TCDM_07659 Isocitrate dehydrogenase, Trypanosoma cruzi

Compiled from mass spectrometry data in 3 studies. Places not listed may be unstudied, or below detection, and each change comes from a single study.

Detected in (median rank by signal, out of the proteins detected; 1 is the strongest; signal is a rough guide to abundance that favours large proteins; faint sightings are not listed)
cultured cells (Trypanosoma cruzi with Rattus norvegicus): #160 of 3100 (1 study)
cultured cells: #310 of 3200 (3 studies, 120 to 1300)

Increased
Trypanosoma cruzi Sylvio X10 metacyclic trypomastigotes purified from culture vs Trypanosoma cruzi Sylvio X10 epimastigotes from axenic culture | metacyclic trypomastigotes vs epimastigotes | 1.8× (n=4)
Trypanosoma cruzi Sylvio X10 amastigotes purified from infected H9-C2 cardiomyocyte cultures vs Trypanosoma cruzi Sylvio X10 epimastigotes from axenic culture | amastigotes vs epimastigotes | 1.7× (n=4)
Trypanosoma cruzi Sylvio X10 cell culture-derived trypomastigotes from infected H9-C2 cardiomyocyte cultures vs Trypanosoma cruzi Sylvio X10 epimastigotes from axenic culture | cell-derived trypomastigotes vs epimastigotes | 1.6× (n=4)